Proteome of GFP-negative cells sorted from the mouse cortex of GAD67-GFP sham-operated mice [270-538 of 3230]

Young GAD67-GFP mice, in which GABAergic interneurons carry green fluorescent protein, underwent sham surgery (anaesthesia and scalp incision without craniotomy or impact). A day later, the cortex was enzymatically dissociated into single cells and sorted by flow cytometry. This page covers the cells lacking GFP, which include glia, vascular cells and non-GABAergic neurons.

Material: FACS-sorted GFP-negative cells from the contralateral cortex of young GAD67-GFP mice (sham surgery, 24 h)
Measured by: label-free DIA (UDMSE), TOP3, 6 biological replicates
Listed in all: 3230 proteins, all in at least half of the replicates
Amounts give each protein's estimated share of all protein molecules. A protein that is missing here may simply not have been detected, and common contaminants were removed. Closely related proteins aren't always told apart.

Psap – Prosaposin [Q61207] [0.076%]
Bles03 – UPF0696 protein C11orf68 homolog [Q8VD62] [0.076%]
Mast4 – Microtubule-associated serine/threonine-protein kinase 4 [Q811L6] [0.076%]
Lmnb2 – Lamin-B2 [P21619] [0.075%]
Scp2 – Sterol carrier protein 2 [P32020] [0.075%]
Rcn2 – Reticulocalbin-2 [Q8BP92] [0.075%]
Hacd3 – Very-long-chain (3R)-3-hydroxyacyl-CoA dehydratase 3 [Q8K2C9] [0.075%]
Capza2 – F-actin-capping protein subunit alpha-2 [P47754] [0.075%]
Ahcy – Adenosylhomocysteinase [P50247] [0.075%]
Rpn2 – Dolichyl-diphosphooligosaccharide--protein glycosyltransferase subunit 2 [Q9DBG6] [0.075%]
Rab14 – Ras-related protein Rab-14 [Q91V41] [0.074%]
Idh1 – Isocitrate dehydrogenase [NADP] cytoplasmic [O88844] [0.074%]
Pcbp1 – Poly(rC)-binding protein 1 [P60335] [0.074%]
Rbmxl1 – RNA binding motif protein, X-linked-like-1 [Q91VM5] [0.074%]
Apex1 – DNA repair nuclease/redox regulator APEX1 [P28352] [0.074%]
Eef1b – Elongation factor 1-beta [O70251] [0.074%]
Luc7l2 – Putative RNA-binding protein Luc7-like 2 [Q7TNC4] [0.073%]
Matr3 – Matrin-3 [Q8K310] [0.073%]
Rpl7 – Large ribosomal subunit protein uL30 [P14148] [0.073%]
Ahcyl1 – S-adenosylhomocysteine hydrolase-like protein 1 [Q80SW1] [0.073%]
Rps18 – Small ribosomal subunit protein uS13 [P62270] [0.073%]
Rpl10 – Large ribosomal subunit protein uL16 [Q6ZWV3] [0.073%]
Hspa9 – Stress-70 protein, mitochondrial [P38647] [0.073%]
Sh3bgrl3 – SH3 domain-binding glutamic acid-rich-like protein 3 [Q91VW3] [0.073%]
H1-3 – Histone H1.3 [P43277] [0.072%]
Srsf9 – Serine/arginine-rich splicing factor 9 [Q9D0B0] [0.072%]
Ndrg2 – Protein NDRG2 [Q9QYG0] [0.072%]
Rpn1 – Dolichyl-diphosphooligosaccharide--protein glycosyltransferase subunit 1 [Q91YQ5] [0.072%]
Sod1 – Superoxide dismutase [Cu-Zn] [P08228] [0.072%]
Uqcrc1 – Cytochrome b-c1 complex subunit 1, mitochondrial [Q9CZ13] [0.072%]
Map4 – Microtubule-associated protein 4 [P27546] [0.072%]
Pebp1 – Phosphatidylethanolamine-binding protein 1 [P70296] [0.071%]
Rab11b – Ras-related protein Rab-11B [P46638] [0.071%]
Lamp1 – Lysosome-associated membrane glycoprotein 1 [P11438] [0.071%]
Cyb5a – Cytochrome b5 [P56395] [0.071%]
Smc1a – Structural maintenance of chromosomes protein 1A [Q9CU62] [0.071%]
Birc6 – Dual E2 ubiquitin-conjugating enzyme/E3 ubiquitin-protein ligase BIRC6 [O88738] [0.071%]
Rpl19 – Large ribosomal subunit protein eL19 [P84099] [0.071%]
Dhx15 – ATP-dependent RNA helicase DHX15 [O35286] [0.071%]
Ilf2 – Interleukin enhancer-binding factor 2 [Q9CXY6] [0.07%]
Sdha – Succinate dehydrogenase [ubiquinone] flavoprotein subunit, mitochondrial [Q8K2B3] [0.07%]
Ctss – Cathepsin S [O70370] [0.07%]
Psmb3 – Proteasome subunit beta type-3 [Q9R1P1] [0.07%]
Aldh1l1 – Cytosolic 10-formyltetrahydrofolate dehydrogenase [Q8R0Y6] [0.07%]
Qki – KH domain-containing RNA-binding protein QKI [Q9QYS9] [0.07%]
Hp1bp3 – Heterochromatin protein 1-binding protein 3 [Q3TEA8] [0.07%]
Idh3a – Isocitrate dehydrogenase [NAD] subunit alpha, mitochondrial [Q9D6R2] [0.07%]
Txn – Thioredoxin [P10639] [0.07%]
Slc3a2 – Amino acid transporter heavy chain SLC3A2 [P10852] [0.07%]
Smc3 – Structural maintenance of chromosomes protein 3 [Q9CW03] [0.07%]
Myl12b – Myosin regulatory light chain 12B [Q3THE2] [0.07%]
Ccdc47 – PAT complex subunit CCDC47 [Q9D024] [0.069%]
Pdia4 – Protein disulfide-isomerase A4 [P08003] [0.069%]
Phb2 – Prohibitin-2 [O35129] [0.069%]
Skp1 – S-phase kinase-associated protein 1 [Q9WTX5] [0.069%]
Acat1 – Acetyl-CoA acetyltransferase, mitochondrial [Q8QZT1] [0.069%]
Snrpc – U1 small nuclear ribonucleoprotein C [Q62241] [0.069%, detected in 5 of 6]
Hspa1l – Heat shock 70 kDa protein 1-like [P16627] [0.069%]
Rps7 – Small ribosomal subunit protein eS7 [P62082] [0.069%]
Atp5pb – ATP synthase peripheral stalk subunit b, mitochondrial [Q9CQQ7] [0.068%]
Rps2 – Small ribosomal subunit protein uS5 [P25444] [0.068%]
Mtarc2 – Mitochondrial amidoxime reducing component 2 [Q922Q1] [0.068%]
Slc1a3 – Excitatory amino acid transporter 1 [P56564] [0.068%]
Kmt2d – Histone-lysine N-methyltransferase 2D [Q6PDK2] [0.068%]
Nme2 – Nucleoside diphosphate kinase B [Q01768] [0.068%]
Eif5a – Eukaryotic translation initiation factor 5A-1 [P63242] [0.068%]
Rps26 – Small ribosomal subunit protein eS26 [P62855] [0.068%]
Dennd10 – DENN domain-containing protein 10 [Q9D8N2] [0.068%]
Pycard – Apoptosis-associated speck-like protein containing a CARD [Q9EPB4] [0.068%]
Plec – Plectin [Q9QXS1] [0.068%]
Gstm5 – Glutathione S-transferase Mu 5 [P48774] [0.068%]
Pabpc1 – Polyadenylate-binding protein 1 [P29341] [0.068%]
Rrbp1 – Ribosome-binding protein 1 [Q99PL5] [0.068%]
Fabp5 – Fatty acid-binding protein 5 [Q05816] [0.068%]
Slc16a1 – Monocarboxylate transporter 1 [P53986] [0.067%]
Hip1r – Huntingtin-interacting protein 1-related protein [Q9JKY5] [0.067%]
Rhoa – Transforming protein RhoA [Q9QUI0] [0.067%]
Ndufa4 – Cytochrome c oxidase subunit NDUFA4 [Q62425] [0.067%]
Rps13 – Small ribosomal subunit protein uS15 [P62301] [0.067%]
Ddost – Dolichyl-diphosphooligosaccharide--protein glycosyltransferase 48 kDa subunit [O54734] [0.067%]
Rpl6 – Large ribosomal subunit protein eL6 [P47911] [0.066%]
Hadhb – Trifunctional enzyme subunit beta, mitochondrial [Q99JY0] [0.066%]
Myh10 – Myosin-10 [Q61879] [0.066%]
Fermt3 – Fermitin family homolog 3 [Q8K1B8] [0.066%]
Naca – Nascent polypeptide-associated complex subunit alpha, muscle-specific form [P70670] [0.066%]
Wdr1 – WD repeat-containing protein 1 [O88342] [0.066%]
Nampt – Nicotinamide phosphoribosyltransferase [Q99KQ4] [0.066%]
Rpl3 – Large ribosomal subunit protein uL3 [P27659] [0.065%]
Psmd13 – 26S proteasome non-ATPase regulatory subunit 13 [Q9WVJ2] [0.065%]
Prdm16 – Histone-lysine N-methyltransferase PRDM16 [A2A935] [0.065%]
Rev3l – DNA polymerase zeta catalytic subunit [Q61493] [0.065%]
Arl8a – ADP-ribosylation factor-like protein 8A [Q8VEH3] [0.065%]
Kpnb1 – Importin subunit beta-1 [P70168] [0.065%]
Rpl22 – Large ribosomal subunit protein eL22 [P67984] [0.065%]
Rufy2 – RUN and FYVE domain-containing protein 2 [Q8R4C2] [0.065%]
Cbx1 – Chromobox protein homolog 1 [P83917] [0.065%]
Prpf19 – Pre-mRNA-processing factor 19 [Q99KP6] [0.064%]
Tpd52l2 – Tumor protein D54 [Q9CYZ2] [0.064%]
Tial1 – Nucleolysin TIAR [P70318] [0.064%]
Ptbp3 – Polypyrimidine tract-binding protein 3 [Q8BHD7] [0.064%]
Rps5 – Small ribosomal subunit protein uS7 [P97461] [0.064%]
Erp29 – Endoplasmic reticulum resident protein 29 [P57759] [0.064%]
Rps10 – Small ribosomal subunit protein eS10 [P63325] [0.064%]
Acaa2 – 3-ketoacyl-CoA thiolase, mitochondrial [Q8BWT1] [0.064%]
Actn4 – Alpha-actinin-4 [P57780] [0.063%]
Atp5me – ATP synthase F(0) complex subunit e, mitochondrial [Q06185] [0.063%]
Rplp1 – Large ribosomal subunit protein P1 [P47955] [0.063%]
Hspa4 – Heat shock 70 kDa protein 4 [Q61316] [0.062%]
Psme1 – Proteasome activator complex subunit 1 [P97371] [0.062%]
Vwa5a – von Willebrand factor A domain-containing protein 5A [Q99KC8] [0.062%]
Kpna3 – Importin subunit alpha-4 [O35344] [0.062%]
Hmgb1 – High mobility group protein B1 [P63158] [0.062%]
Sacs – Sacsin [Q9JLC8] [0.062%]
Acadl – Long-chain specific acyl-CoA dehydrogenase, mitochondrial [P51174] [0.062%]
Gstp1 – Glutathione S-transferase P 1 [P19157] [0.062%]
Ubr4 – E3 ubiquitin-protein ligase UBR4 [A2AN08] [0.062%]
Eif4a1 – Eukaryotic initiation factor 4A-I [P60843] [0.062%]
Ssb – Lupus La protein homolog [P32067] [0.061%]
Tagln2 – Transgelin-2 [Q9WVA4] [0.061%]
Pgd – 6-phosphogluconate dehydrogenase, decarboxylating [Q9DCD0] [0.061%]
Sh2b1 – SH2B adapter protein 1 [Q91ZM2] [0.061%]
Inca1 – Protein INCA1 [Q6PKN7] [0.061%]
Tpt1 – Translationally-controlled tumor protein [P63028] [0.061%]
Ubtf – Nucleolar transcription factor 1 [P25976] [0.061%]
Smc2 – Structural maintenance of chromosomes protein 2 [Q8CG48] [0.061%]
Ppl – Periplakin [Q9R269] [0.061%]
Sdhb – Succinate dehydrogenase [ubiquinone] iron-sulfur subunit, mitochondrial [Q9CQA3] [0.061%]
Spg11 – Spatacsin [Q3UHA3] [0.061%]
Rab2a – Ras-related protein Rab-2A [P53994] [0.061%]
Lasp1 – LIM and SH3 domain protein 1 [Q61792] [0.06%]
Ptgs1 – Prostaglandin G/H synthase 1 [P22437] [0.06%]
Ppp2r1a – Serine/threonine-protein phosphatase 2A 65 kDa regulatory subunit A alpha isoform [Q76MZ3] [0.06%]
Iqgap2 – Ras GTPase-activating-like protein IQGAP2 [Q3UQ44] [0.06%]
Atp5pf – ATP synthase peripheral stalk subunit F6, mitochondrial [P97450] [0.06%]
Srpk1 – SRSF protein kinase 1 [O70551] [0.06%]
Tufm – Elongation factor Tu, mitochondrial [Q8BFR5] [0.059%]
Atp5mk – ATP synthase F(0) complex subunit k, mitochondrial [Q78IK2] [0.059%, detected in 5 of 6]
Arf4 – ADP-ribosylation factor 4 [P61750] [0.059%]
Farsb – Phenylalanine--tRNA ligase beta subunit [Q9WUA2] [0.059%]
Erh – Enhancer of rudimentary homolog [P84089] [0.059%]
Epb41l2 – Band 4.1-like protein 2 [O70318] [0.059%]
Ybx1 – Y-box-binding protein 1 [P62960] [0.059%]
RTRAF – RNA transcription, translation and transport factor protein [Q9CQE8] [0.059%]
Calu – Calumenin [O35887] [0.059%]
Atp5f1c – ATP synthase F(1) complex subunit gamma, mitochondrial [Q91VR2] [0.059%]
Rbm39 – RNA-binding protein 39 [Q8VH51] [0.059%]
Rap1b – Ras-related protein Rap-1b [Q99JI6] [0.058%]
Mecp2 – Methyl-CpG-binding protein 2 [Q9Z2D6] [0.058%]
Dock11 – Dedicator of cytokinesis protein 11 [A2AF47] [0.058%]
Myef2 – Myelin expression factor 2 [Q8C854] [0.058%]
Stip1 – Stress-induced-phosphoprotein 1 [Q60864] [0.058%]
Ssr4 – Translocon-associated protein subunit delta [Q62186] [0.058%]
Pcnt – Pericentrin [P48725] [0.058%]
Cryl1 – Lambda-crystallin homolog [Q99KP3] [0.058%]
Ube2l3 – Ubiquitin-conjugating enzyme E2 L3 [P68037] [0.058%]
Purb – Transcriptional regulator protein Pur-beta [O35295] [0.058%]
Ank3 – Ankyrin-3 [G5E8K5] [0.058%]
Obscn – Obscurin [A2AAJ9] [0.058%]
Mtco2 – Cytochrome c oxidase subunit 2 [P00405] [0.058%]
Ttc28 – Tetratricopeptide repeat protein 28 [Q80XJ3] [0.057%]
Sf3b1 – Splicing factor 3B subunit 1 [Q99NB9] [0.057%]
Ptgr3 – Prostaglandin reductase-3 [Q8BGC4] [0.057%]
Gcc2 – GRIP and coiled-coil domain-containing protein 2 [Q8CHG3] [0.057%]
Actr3 – Actin-related protein 3 [Q99JY9] [0.057%]
Fkbp5 – Peptidyl-prolyl cis-trans isomerase FKBP5 [Q64378] [0.057%]
Rpl8 – Large ribosomal subunit protein uL2 [P62918] [0.057%]
Mtpn – Myotrophin [P62774] [0.057%]
Rpl15 – Large ribosomal subunit protein eL15 [Q9CZM2] [0.057%]
Clta – Clathrin light chain A [O08585] [0.057%]
Cdc5l – Cell division cycle 5-like protein [Q6A068] [0.057%]
C1qbp – Complement component 1 Q subcomponent-binding protein, mitochondrial [O35658] [0.057%]
Arpc3 – Actin-related protein 2/3 complex subunit 3 [Q9JM76] [0.057%]
Tln1 – Talin-1 [P26039] [0.057%]
Abcb10 – ATP-binding cassette sub-family B member 10, mitochondrial [Q9JI39] [0.056%]
Anp32e – Acidic leucine-rich nuclear phosphoprotein 32 family member E [P97822] [0.056%]
Npepps – Puromycin-sensitive aminopeptidase [Q11011] [0.056%]
Fscn1 – Fascin [Q61553] [0.056%]
Dstn – Destrin [Q9R0P5] [0.056%]
Eif4a2 – Eukaryotic initiation factor 4A-II [P10630] [0.056%]
Tfrc – Transferrin receptor protein 1 [Q62351] [0.056%]
Pdhb – Pyruvate dehydrogenase E1 component subunit beta, mitochondrial [Q9D051] [0.056%]
Rps25 – Small ribosomal subunit protein eS25 [P62852] [0.056%]
Srsf3 – Serine/arginine-rich splicing factor 3 [P84104] [0.055%]
Slk – STE20-like serine/threonine-protein kinase [O54988] [0.055%]
Sf3b3 – Splicing factor 3B subunit 3 [Q921M3] [0.055%]
Epdr1 – Mammalian ependymin-related protein 1 [Q99M71] [0.055%]
Rab5c – Ras-related protein Rab-5C [P35278] [0.055%]
Pcdh15 – Protocadherin-15 [Q99PJ1] [0.055%]
Pura – Transcriptional activator protein Pur-alpha [P42669] [0.055%]
Gnao1 – Guanine nucleotide-binding protein G(o) subunit alpha [P18872] [0.055%]
Hnrnpdl – Heterogeneous nuclear ribonucleoprotein D-like [Q9Z130] [0.055%]
Got2 – Aspartate aminotransferase, mitochondrial [P05202] [0.055%]
Akap9 – A-kinase anchor protein 9 [Q70FJ1] [0.055%]
Rab1a – Ras-related protein Rab-1A [P62821] [0.054%]
Rps9 – Small ribosomal subunit protein uS4 [Q6ZWN5] [0.054%]
Dync2h1 – Cytoplasmic dynein 2 heavy chain 1 [Q45VK7] [0.054%]
Asrgl1 – Isoaspartyl peptidase/L-asparaginase [Q8C0M9] [0.054%]
Arpc2 – Actin-related protein 2/3 complex subunit 2 [Q9CVB6] [0.054%]
Rpl27a – Large ribosomal subunit protein uL15 [P14115] [0.054%]
Npl – N-acetylneuraminate lyase [Q9DCJ9] [0.054%]
Srsf5 – Serine/arginine-rich splicing factor 5 [O35326] [0.054%]
Tpm4 – Tropomyosin alpha-4 chain [Q6IRU2] [0.054%]
Ak3 – GTP:AMP phosphotransferase AK3, mitochondrial [Q9WTP7] [0.054%]
Phb1 – Prohibitin 1 [P67778] [0.054%]
Dclk3 – Serine/threonine-protein kinase DCLK3 [Q8BWQ5] [0.054%, detected in 5 of 6]
Rps15a – Small ribosomal subunit protein uS8 [P62245] [0.054%]
Cog5 – Conserved oligomeric Golgi complex subunit 5 [Q8C0L8] [0.054%, detected in 5 of 6]
Celsr1 – Cadherin EGF LAG seven-pass G-type receptor 1 [O35161] [0.054%]
Rpl14 – Large ribosomal subunit protein eL14 [Q9CR57] [0.054%]
M6pr – Cation-dependent mannose-6-phosphate receptor [P24668] [0.054%]
Bin1 – Myc box-dependent-interacting protein 1 [O08539] [0.054%]
Rtn4 – Reticulon-4 [Q99P72] [0.053%]
Snrpg – Small nuclear ribonucleoprotein G [P62309] [0.053%]
Rpl27 – Large ribosomal subunit protein eL27 [P61358] [0.053%]
Bod1l – Biorientation of chromosomes in cell division protein 1-like 1 [E9Q6J5] [0.053%]
Actr2 – Actin-related protein 2 [P61161] [0.053%]
Rps12 – Small ribosomal subunit protein eS12 [P63323] [0.053%]
Pygb – Glycogen phosphorylase, brain form [Q8CI94] [0.053%]
Uba52 – Ubiquitin-ribosomal protein eL40 fusion protein [P62984] [0.053%]
Lrp1b – Low-density lipoprotein receptor-related protein 1B [Q9JI18] [0.053%]
Cnpy2 – Protein canopy homolog 2 [Q9QXT0] [0.053%]
Snd1 – Staphylococcal nuclease domain-containing protein 1 [Q78PY7] [0.053%]
Ankrd11 – Ankyrin repeat domain-containing protein 11 [E9Q4F7] [0.053%]
Parn – Poly(A)-specific ribonuclease PARN [Q8VDG3] [0.053%]
Atp5mf – ATP synthase F(0) complex subunit f, mitochondrial [P56135] [0.053%]
Cacna1a – Voltage-dependent P/Q-type calcium channel subunit alpha-1A [P97445] [0.052%]
Rps11 – Small ribosomal subunit protein uS17 [P62281] [0.052%]
U2surp – U2 snRNP-associated SURP motif-containing protein [Q6NV83] [0.052%]
Dek – Protein DEK [Q7TNV0] [0.052%]
Rps20 – Small ribosomal subunit protein uS10 [P60867] [0.052%]
Spag17 – Sperm-associated antigen 17 [Q5S003] [0.052%]
Rbbp4 – Histone-binding protein RBBP4 [Q60972] [0.052%]
Srp14 – Signal recognition particle 14 kDa protein [P16254] [0.052%]
Snrpf – Small nuclear ribonucleoprotein F [P62307] [0.052%]
Lrpprc – Leucine-rich PPR motif-containing protein, mitochondrial [Q6PB66] [0.052%]
Rps17 – Small ribosomal subunit protein eS17 [P63276] [0.052%]
Nsfl1c – NSFL1 cofactor p47 [Q9CZ44] [0.052%]
Gdi1 – Rab GDP dissociation inhibitor alpha [P50396] [0.051%]
Pld3 – 5'-3' exonuclease PLD3 [O35405] [0.051%]
Snrnp200 – U5 small nuclear ribonucleoprotein 200 kDa helicase [Q6P4T2] [0.051%]
Rbm8a – RNA-binding protein 8A [Q9CWZ3] [0.051%]
Akr1b1 – Aldo-keto reductase family 1 member B1 [P45376] [0.051%]
Ganab – Neutral alpha-glucosidase AB [Q8BHN3] [0.051%]
Myh14 – Myosin-14 [Q6URW6] [0.051%]
Atp5po – ATP synthase peripheral stalk subunit OSCP, mitochondrial [Q9DB20] [0.051%]
Ube2n – Ubiquitin-conjugating enzyme E2 N [P61089] [0.051%]
Cyb5r3 – NADH-cytochrome b5 reductase 3 [Q9DCN2] [0.051%]
Psmc1 – 26S proteasome regulatory subunit 4 [P62192] [0.051%]
Rhog – Rho-related GTP-binding protein RhoG [P84096] [0.051%]
Eif2s2 – Eukaryotic translation initiation factor 2 subunit 2 [Q99L45] [0.051%]
Nme1 – Nucleoside diphosphate kinase A [P15532] [0.051%]
Mapk3 – Mitogen-activated protein kinase 3 [Q63844] [0.05%]
Sirt2 – NAD-dependent protein deacetylase sirtuin-2 [Q8VDQ8] [0.05%]
Vps4a – Vacuolar protein sorting-associated protein 4A [Q8VEJ9] [0.05%]
Puf60 – Poly(U)-binding-splicing factor PUF60 [Q3UEB3] [0.05%]
Cox6c – Cytochrome c oxidase subunit 6C [Q9CPQ1] [0.05%]
Aspm – Abnormal spindle-like microcephaly-associated protein homolog [Q8CJ27] [0.05%]
Mbp – Myelin basic protein [P04370] [0.05%]
Gsta4 – Glutathione S-transferase A4 [P24472] [0.05%]
Rpl10a – Large ribosomal subunit protein uL1 [P53026] [0.05%]
Serbp1 – SERPINE1 mRNA-binding protein 1 [Q9CY58] [0.05%]
Gpd2 – Glycerol-3-phosphate dehydrogenase, mitochondrial [Q64521] [0.05%]
Cct8 – T-complex protein 1 subunit theta [P42932] [0.049%]
Nop56 – Nucleolar protein 56 [Q9D6Z1] [0.049%]
Cndp2 – Cytosolic non-specific dipeptidase [Q9D1A2] [0.049%]
Rps21 – Small ribosomal subunit protein eS21 [Q9CQR2] [0.049%]
Rpl12 – Large ribosomal subunit protein uL11 [P35979] [0.049%]
Ilf3 – Interleukin enhancer-binding factor 3 [Q9Z1X4] [0.049%]
Flna – Filamin-A [Q8BTM8] [0.049%]